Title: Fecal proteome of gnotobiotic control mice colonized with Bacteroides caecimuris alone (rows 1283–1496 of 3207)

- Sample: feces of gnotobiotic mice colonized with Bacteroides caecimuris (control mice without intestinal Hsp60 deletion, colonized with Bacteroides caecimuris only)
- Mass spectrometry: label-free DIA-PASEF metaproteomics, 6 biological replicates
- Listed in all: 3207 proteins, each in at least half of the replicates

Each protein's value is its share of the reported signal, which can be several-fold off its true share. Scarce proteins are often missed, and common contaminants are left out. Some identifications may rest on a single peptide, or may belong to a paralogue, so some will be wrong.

- Ugt1a1/Ugt1a6/Ugt1a7 – UDP-glucuronosyltransferase 1A1 from Mus musculus: 87 ppm, detected in 5 of 6
- A4V03_04350 – Amidophosphoribosyltransferase from Bacteroides caecimuris: 87 ppm
- menD – 2-succinyl-5-enolpyruvyl-6-hydroxy-3-cyclohexene-1-carboxylate synthase from Bacteroides caecimuris: 87 ppm
- A4V03_01185 – RNA-binding protein from Bacteroides caecimuris: 86 ppm
- A4V03_02225 – Hydrolase from Bacteroides caecimuris: 86 ppm
- Ctsd – Cathepsin D from Mus musculus: 86 ppm
- rnr – Ribonuclease R from Bacteroides caecimuris: 86 ppm
- A4V03_02915 – 3-deoxy-8-phosphooctulonate synthase from Bacteroides caecimuris: 86 ppm
- A4V03_04425 – Plasmid pRiA4b Orf3-like domain-containing protein from Bacteroides caecimuris: 86 ppm
- Galns – N-acetylgalactosamine-6-sulfatase from Mus musculus: 86 ppm
- A4V03_06770 – MFS transporter from Bacteroides caecimuris: 86 ppm, detected in 5 of 6
- A4V03_00835 – N-acetyltransferase from Bacteroides caecimuris: 86 ppm, detected in 4 of 6
- A4V03_15510 – 5'-nucleotidase from Bacteroides caecimuris: 86 ppm
- Kif1a/Kif1b – Kinesin-like protein KIF1A from Mus musculus: 86 ppm, detected in 4 of 6
- A4V03_13650 – FMN reductase from Bacteroides caecimuris: 86 ppm
- A4V03_00625 – UDP-2,3-diacylglucosamine hydrolase from Bacteroides caecimuris: 85 ppm
- A4V03_09260 – HAD family hydrolase from Bacteroides caecimuris: 85 ppm
- A4V03_13090 – Zinc metalloprotease from Bacteroides caecimuris: 85 ppm
- A4V03_18860 – Signal peptidase I from Bacteroides caecimuris: 85 ppm
- A4V03_03400 – 6-carboxy-5,6,7,8-tetrahydropterin synthase from Bacteroides caecimuris: 85 ppm
- A4V03_19360 – Tetratricopeptide repeat protein from Bacteroides caecimuris: 85 ppm
- A4V03_06655 – Sulfotransferase from Bacteroides caecimuris: 85 ppm
- A4V03_00300 – Glycosyl transferase from Bacteroides caecimuris: 85 ppm
- Pts – 6-pyruvoyl tetrahydrobiopterin synthase from Mus musculus: 85 ppm
- A4V03_07350 – Oligopeptide transporter, OPT family from Bacteroides caecimuris: 85 ppm
- A4V03_14525 – CAP-Gly protein from Bacteroides caecimuris: 85 ppm, detected in 3 of 6
- mreB – Cell shape-determining protein MreB from Bacteroides caecimuris: 84 ppm
- A4V03_08225 – Aldo/keto reductase from Bacteroides caecimuris: 84 ppm, detected in 4 of 6
- Gpx1 – Glutathione peroxidase 1 from Mus musculus: 84 ppm
- der – GTPase Der from Bacteroides caecimuris: 84 ppm
- A4V03_02635 – Uncharacterized protein from Bacteroides caecimuris: 84 ppm
- A4V03_03140 – Uncharacterized protein from Bacteroides caecimuris: 84 ppm
- Slc52a2 – Solute carrier family 52, riboflavin transporter, member 2 from Mus musculus: 84 ppm
- A4V03_00750 – Riboflavin biosynthesis protein RibD from Bacteroides caecimuris: 84 ppm, detected in 5 of 6
- A4V03_05240 – SMI1/KNR4 family protein from Bacteroides caecimuris: 84 ppm
- Dsp – Desmoplakin from Mus musculus: 84 ppm
- ftsA – Cell division protein FtsA from Bacteroides caecimuris: 83 ppm
- rpsK – Small ribosomal subunit protein uS11 from Bacteroides caecimuris: 83 ppm
- Xdh – Xanthine dehydrogenase/oxidase from Mus musculus: 83 ppm
- Slc6a14 – Sodium- and chloride-dependent neutral and basic amino acid transporter B(0+) from Mus musculus: 83 ppm
- nusG – Transcription termination/antitermination protein NusG from Bacteroides caecimuris: 83 ppm
- A4V03_02385 – Rpn family recombination-promoting nuclease/putative transposase from Bacteroides caecimuris: 82 ppm
- A4V03_00950 – RagB/SusD family nutrient uptake outer membrane protein from Bacteroides caecimuris: 82 ppm
- A4V03_10310 – Altronate hydrolase from Bacteroides caecimuris: 82 ppm
- Gsn – Gelsolin from Mus musculus: 82 ppm
- ffh – Signal recognition particle protein from Bacteroides caecimuris: 82 ppm
- Lmntd1 – Lamin tail domain-containing protein 1 from Mus musculus: 82 ppm, detected in 4 of 6
- A4V03_02355 – Rhamnogalacturonan lyase from Bacteroides caecimuris: 82 ppm
- A4V03_18215 – RagB/SusD family nutrient uptake outer membrane protein from Bacteroides caecimuris: 82 ppm
- Mttp – Microsomal triglyceride transfer protein large subunit from Mus musculus: 82 ppm
- Q91V76 – Ester hydrolase C11orf54 homolog from Mus musculus: 82 ppm
- P04945 – Ig kappa chain V-VI region NQ2-6.1 from Mus musculus: 82 ppm, detected in 5 of 6
- A4V03_11440 – DUF3805 domain-containing protein from Bacteroides caecimuris: 82 ppm
- A4V03_02800 – TonB-dependent receptor plug domain-containing protein from Bacteroides caecimuris: 82 ppm
- ddl – D-alanine--D-alanine ligase from Bacteroides caecimuris: 82 ppm
- A4V03_15695 – P-type Ca(2+) transporter from Bacteroides caecimuris: 82 ppm
- Plpp2 – Phospholipid phosphatase 2 from Mus musculus: 81 ppm
- Iqgap2 – Ras GTPase-activating-like protein IQGAP2 from Mus musculus: 81 ppm, detected in 5 of 6
- A4V03_13170 – Rpn family recombination-promoting nuclease/putative transposase from Bacteroides caecimuris: 81 ppm
- A4V03_14470 – Nucleotidyltransferase from Bacteroides caecimuris: 81 ppm
- Smpdl3a – Cyclic GMP-AMP phosphodiesterase SMPDL3A from Mus musculus: 81 ppm
- Dync2i2 – Cytoplasmic dynein 2 intermediate chain 2 from Mus musculus: 81 ppm, detected in 4 of 6
- A4V03_19270 – Glycosyltransferase from Bacteroides caecimuris: 81 ppm
- A4V03_10085 – Outer membrane protein assembly factor BamD from Bacteroides caecimuris: 81 ppm, detected in 5 of 6
- A4V03_10095 – Phenylacetate-coenzyme A ligase from Bacteroides caecimuris: 81 ppm
- A4V03_07315 – TonB-dependent receptor from Bacteroides caecimuris: 80 ppm, detected in 5 of 6
- Mup4 – Major urinary protein 4 from Mus musculus: 80 ppm
- folE – GTP cyclohydrolase 1 from Bacteroides caecimuris: 80 ppm
- Myo1a – Unconventional myosin-Ia from Mus musculus: 80 ppm
- Gucy2c – Guanylyl cyclase C from Mus musculus: 80 ppm
- Sigmar1 – Sigma non-opioid intracellular receptor 1 from Mus musculus: 80 ppm, detected in 5 of 6
- A4V03_10995 – Serine protease from Bacteroides caecimuris: 80 ppm
- Tuba1b – Tubulin alpha-1B chain from Mus musculus: 80 ppm
- Hagh – Hydroxyacylglutathione hydrolase, mitochondrial from Mus musculus: 80 ppm
- A4V03_06300 – Lipid A 3-O-deacylase from Bacteroides caecimuris: 80 ppm
- cysN – Sulfate adenylyltransferase subunit 1 from Bacteroides caecimuris: 80 ppm
- rimM – Ribosome maturation factor RimM from Bacteroides caecimuris: 80 ppm
- Gpi – Glucose-6-phosphate isomerase from Mus musculus: 80 ppm
- secE – Protein translocase subunit SecE from Bacteroides caecimuris: 80 ppm, detected in 5 of 6
- Prkca – Protein kinase C alpha type from Mus musculus: 79 ppm
- A4V03_10745 – AAA family ATPase from Bacteroides caecimuris: 79 ppm
- A4V03_13335 – Uncharacterized protein from Bacteroides caecimuris: 79 ppm
- A4V03_08335 – Protein BatD from Bacteroides caecimuris: 79 ppm
- A4V03_11705 – YtxH domain-containing protein from Bacteroides caecimuris: 78 ppm, detected in 5 of 6
- A4V03_01145 – DUF177 domain-containing protein from Bacteroides caecimuris: 78 ppm
- Ppp1r3a – Protein phosphatase 1 regulatory subunit 3A from Mus musculus: 78 ppm, detected in 4 of 6
- Prep – Prolyl endopeptidase from Mus musculus: 78 ppm
- A4V03_16095 – Fimbrillin family protein from Bacteroides caecimuris: 78 ppm
- A4V03_06875 – Beta-mannosidase B from Bacteroides caecimuris: 78 ppm
- Muc6 – Mucin-6 from Mus musculus: 78 ppm
- Glb1 – Beta-galactosidase from Mus musculus: 78 ppm
- A4V03_14170 – SusC/RagA family TonB-linked outer membrane protein from Bacteroides caecimuris: 77 ppm
- A4V03_01915 – Chromosome partitioning protein ParA from Bacteroides caecimuris: 77 ppm
- A4V03_19985 – Redoxin from Bacteroides caecimuris: 77 ppm, detected in 3 of 6
- A4V03_10220 – Anthranilate synthase component 1 from Bacteroides caecimuris: 77 ppm, detected in 5 of 6
- def – Peptide deformylase from Bacteroides caecimuris: 77 ppm
- Hspa8 – Heat shock cognate 71 kDa protein from Mus musculus: 77 ppm
- Nptn – Neuroplastin from Mus musculus: 77 ppm
- prfA – Peptide chain release factor 1 from Bacteroides caecimuris: 77 ppm
- A4V03_19960 – Glutaminase from Bacteroides caecimuris: 77 ppm, detected in 5 of 6
- A4V03_18145 – AAA family ATPase from Bacteroides caecimuris: 76 ppm
- A4V03_13795 – HDIG domain-containing protein from Bacteroides caecimuris: 76 ppm
- A4V03_00875 – AraC family transcriptional regulator from Bacteroides caecimuris: 76 ppm, detected in 5 of 6
- A4V03_19425 – Fe-S cluster assembly protein SufD from Bacteroides caecimuris: 76 ppm
- Serpina1c/Serpina1d/Serpina1e – Alpha-1-antitrypsin 1-3 from Mus musculus: 76 ppm
- A4V03_18255 – Sialate O-acetylesterase from Bacteroides caecimuris: 76 ppm
- Hba – Hemoglobin subunit alpha from Mus musculus: 76 ppm
- cysC – Adenylyl-sulfate kinase from Bacteroides caecimuris: 76 ppm, detected in 4 of 6
- rimO – Ribosomal protein uS12 methylthiotransferase RimO from Bacteroides caecimuris: 76 ppm
- Gstp1 – Glutathione S-transferase P 1 from Mus musculus: 76 ppm
- A4V03_17485 – Uncharacterized protein from Bacteroides caecimuris: 75 ppm
- A4V03_11415 – Fucose isomerase from Bacteroides caecimuris: 75 ppm
- Gsr – Glutathione reductase, mitochondrial from Mus musculus: 75 ppm
- Cad – Multifunctional protein CAD from Mus musculus: 75 ppm, detected in 3 of 6
- Eef2 – Elongation factor 2 from Mus musculus: 75 ppm
- rlmB – 23S rRNA (Guanosine(2251)-2'-O)-methyltransferase RlmB from Bacteroides caecimuris: 75 ppm
- A4V03_04550 – Peptidase S9 prolyl oligopeptidase catalytic domain-containing protein from Bacteroides caecimuris: 75 ppm
- A4V03_08745 – LacI family DNA-binding transcriptional regulator from Bacteroides caecimuris: 75 ppm
- A4V03_19390 – Transmembrane protein from Bacteroides caecimuris: 75 ppm, detected in 5 of 6
- rpsO – Small ribosomal subunit protein uS15 from Bacteroides caecimuris: 75 ppm
- A4V03_00425 – Arabinosidase from Bacteroides caecimuris: 75 ppm
- A4V03_12805 – Uncharacterized protein from Bacteroides caecimuris: 74 ppm, detected in 5 of 6
- A4V03_06390 – Efflux transporter periplasmic adaptor subunit from Bacteroides caecimuris: 74 ppm
- A4V03_03030 – SusC/RagA family protein from Bacteroides caecimuris: 74 ppm
- A4V03_01095 – PSP1 C-terminal domain-containing protein from Bacteroides caecimuris: 74 ppm
- A4V03_07115 – Uncharacterized protein from Bacteroides caecimuris: 74 ppm
- Dnase1 – Deoxyribonuclease-1 from Mus musculus: 74 ppm
- Gipc2 – PDZ domain-containing protein GIPC2 from Mus musculus: 74 ppm
- A4V03_08360 – Tetratricopeptide repeat protein from Bacteroides caecimuris: 74 ppm
- Cda – Cytidine deaminase from Mus musculus: 74 ppm
- Aldoa – Fructose-bisphosphate aldolase A from Mus musculus: 74 ppm
- A4V03_19710 – RagB/SusD family nutrient uptake outer membrane protein from Bacteroides caecimuris: 74 ppm
- A4V03_17960 – RagB/SusD family nutrient uptake outer membrane protein from Bacteroides caecimuris: 73 ppm, detected in 5 of 6
- A4V03_15555 – DUF3575 domain-containing protein from Bacteroides caecimuris: 73 ppm, detected in 5 of 6
- A4V03_02460 – TetR family transcriptional regulator from Bacteroides caecimuris: 73 ppm
- Clxn – Calaxin from Mus musculus: 73 ppm, detected in 4 of 6
- Spty2d1 – Protein SPT2 homolog from Mus musculus: 73 ppm, detected in 3 of 6
- Mpig6b – Megakaryocyte and platelet inhibitory receptor G6b from Mus musculus: 73 ppm, detected in 5 of 6
- A4V03_01320 – Tryptophan--tRNA ligase from Bacteroides caecimuris: 73 ppm
- A4V03_14975 – RagB/SusD family nutrient uptake outer membrane protein from Bacteroides caecimuris: 73 ppm, detected in 3 of 6
- A4V03_19105 – Uncharacterized protein from Bacteroides caecimuris: 73 ppm
- A4V03_08775 – MBL fold metallo-hydrolase from Bacteroides caecimuris: 73 ppm, detected in 5 of 6
- murC – UDP-N-acetylmuramate--L-alanine ligase from Bacteroides caecimuris: 73 ppm, detected in 5 of 6
- A4V03_08490 – GTP cyclohydrolase 1 type 2 homolog from Bacteroides caecimuris: 73 ppm
- A4V03_03390 – Nucleosidase from Bacteroides caecimuris: 72 ppm, detected in 5 of 6
- A4V03_17500 – Glycoside hydrolase family 2 from Bacteroides caecimuris: 72 ppm
- A4V03_15560 – DUF4476 domain-containing protein from Bacteroides caecimuris: 72 ppm
- Ighg1 – Ig gamma-1 chain C region secreted form from Mus musculus: 72 ppm, detected in 5 of 6
- A4V03_17690 – Peptidyl-prolyl cis-trans isomerase from Bacteroides caecimuris: 72 ppm
- A4V03_17950 – Cycloisomaltooligosaccharide glucanotransferase from Bacteroides caecimuris: 72 ppm
- A4V03_11270 – Transcriptional regulator from Bacteroides caecimuris: 72 ppm, detected in 4 of 6
- A4V03_19090 – Rpn family recombination-promoting nuclease/putative transposase from Bacteroides caecimuris: 71 ppm
- A4V03_02820 – Peptidase S9 prolyl oligopeptidase catalytic domain-containing protein from Bacteroides caecimuris: 71 ppm
- A4V03_02780 – Crp/Fnr family transcriptional regulator from Bacteroides caecimuris: 71 ppm
- A4V03_08355 – BatD protein from Bacteroides caecimuris: 71 ppm
- A4V03_17425 – histidine kinase from Bacteroides caecimuris: 71 ppm
- A4V03_06905 – Probable ATP-binding protein YbiT from Bacteroides caecimuris: 71 ppm, detected in 5 of 6
- A4V03_15605 – Uncharacterized protein from Bacteroides caecimuris: 71 ppm
- A4V03_18260 – AAA family ATPase from Bacteroides caecimuris: 71 ppm
- Atp5if1 – ATPase inhibitor, mitochondrial from Mus musculus: 71 ppm, detected in 5 of 6
- Jup – Junction plakoglobin from Mus musculus: 71 ppm, detected in 5 of 6
- Ethe1 – Persulfide dioxygenase ETHE1, mitochondrial from Mus musculus: 70 ppm, detected in 5 of 6
- A4V03_20030 – Adenylate cyclase from Bacteroides caecimuris: 70 ppm
- A4V03_10700 – Exonuclease domain-containing protein from Bacteroides caecimuris: 70 ppm
- Prdx4/Prdx1 – Peroxiredoxin-4 from Mus musculus: 70 ppm, detected in 5 of 6
- A4V03_16115 – Uncharacterized protein from Bacteroides caecimuris: 70 ppm, detected in 5 of 6
- murA – UDP-N-acetylglucosamine 1-carboxyvinyltransferase from Bacteroides caecimuris: 70 ppm
- A4V03_05630 – Alpha-glucosidase from Bacteroides caecimuris: 70 ppm
- A4V03_01365 – DUF4488 domain-containing protein from Bacteroides caecimuris: 70 ppm
- menB – 1,4-dihydroxy-2-naphthoyl-CoA synthase from Bacteroides caecimuris: 70 ppm
- A4V03_10395 – 6-bladed beta-propeller from Bacteroides caecimuris: 70 ppm
- A4V03_04280 – Calcium-binding protein P from Bacteroides caecimuris: 69 ppm
- Eno3 – Beta-enolase from Mus musculus: 69 ppm
- A4V03_00130 – SusC/RagA family TonB-linked outer membrane protein from Bacteroides caecimuris: 69 ppm
- A4V03_09445 – Uncharacterized protein from Bacteroides caecimuris: 69 ppm, detected in 5 of 6
- secG – Protein-export membrane protein SecG from Bacteroides caecimuris: 69 ppm
- Rpl34 – Large ribosomal subunit protein eL34 from Mus musculus: 69 ppm, detected in 5 of 6
- Akr1c13 – Aldo-keto reductase family 1 member C13 from Mus musculus: 69 ppm
- Mpz – Myelin protein P0 from Mus musculus: 69 ppm
- A4V03_12645 – Helicase from Bacteroides caecimuris: 69 ppm
- A4V03_20050 – Nuclease from Bacteroides caecimuris: 69 ppm
- tsaE – tRNA threonylcarbamoyladenosine biosynthesis protein TsaE from Bacteroides caecimuris: 69 ppm
- A4V03_18605 – RNA methyltransferase from Bacteroides caecimuris: 69 ppm
- A4V03_06960 – Cyclic nucleotide-binding protein from Bacteroides caecimuris: 69 ppm
- potA – Spermidine/putrescine import ATP-binding protein PotA from Bacteroides caecimuris: 69 ppm
- Ankzf1 – tRNA endonuclease ANKZF1 from Mus musculus: 69 ppm, detected in 3 of 6
- A4V03_14100 – DNA polymerase III subunit alpha from Bacteroides caecimuris: 69 ppm
- A4V03_05245 – SMI1/KNR4 family protein from Bacteroides caecimuris: 68 ppm
- Ebp – 3-beta-hydroxysteroid-Delta(8),Delta(7)-isomerase from Mus musculus: 68 ppm
- Cpq – Carboxypeptidase Q from Mus musculus: 68 ppm
- Pold3 – DNA polymerase delta subunit 3 from Mus musculus: 68 ppm, detected in 5 of 6
- A4V03_19355 – HSP90 family protein from Bacteroides caecimuris: 68 ppm
- A4V03_06635 – Sodium:solute symporter from Bacteroides caecimuris: 68 ppm
- rhaB – Rhamnulokinase from Bacteroides caecimuris: 68 ppm, detected in 5 of 6
- Sppl2a – Signal peptide peptidase-like 2A from Mus musculus: 68 ppm
- nuoC – NADH-quinone oxidoreductase subunit C/D from Bacteroides caecimuris: 68 ppm
- Sdcbp – Syntenin-1 from Mus musculus: 68 ppm, detected in 5 of 6
- A4V03_13975 – Mannonate oxidoreductase from Bacteroides caecimuris: 67 ppm
- Prdx6 – Peroxiredoxin-6 from Mus musculus: 67 ppm
- A4V03_19680 – histidine kinase from Bacteroides caecimuris: 67 ppm, detected in 3 of 6
- Cpne3 – Copine-3 from Mus musculus: 67 ppm
- Cryl1 – Lambda-crystallin homolog from Mus musculus: 67 ppm
- A4V03_01525 – Uncharacterized protein from Bacteroides caecimuris: 67 ppm
- A4V03_06940 – Uncharacterized protein from Bacteroides caecimuris: 67 ppm
- A4V03_13255 – DUF3843 family protein from Bacteroides caecimuris: 67 ppm
- Mup2/Mup5 – Major urinary protein 2 from Mus musculus: 67 ppm, detected in 5 of 6
- Taldo1 – Transaldolase from Mus musculus: 66 ppm
- A4V03_11590 – Peptidase M23 from Bacteroides caecimuris: 66 ppm, detected in 5 of 6
- A4V03_08160 – Oxidoreductase from Bacteroides caecimuris: 66 ppm, detected in 5 of 6
- A4V03_04150 – Uncharacterized protein from Bacteroides caecimuris: 66 ppm, detected in 5 of 6
- Serpina3n – Serine protease inhibitor A3N from Mus musculus: 66 ppm
- A4V03_17415 – Thioredoxin domain-containing protein from Bacteroides caecimuris: 66 ppm, detected in 5 of 6
- A4V03_16135 – TetR family transcriptional regulator from Bacteroides caecimuris: 66 ppm
- A4V03_02810 – Uncharacterized protein from Bacteroides caecimuris: 66 ppm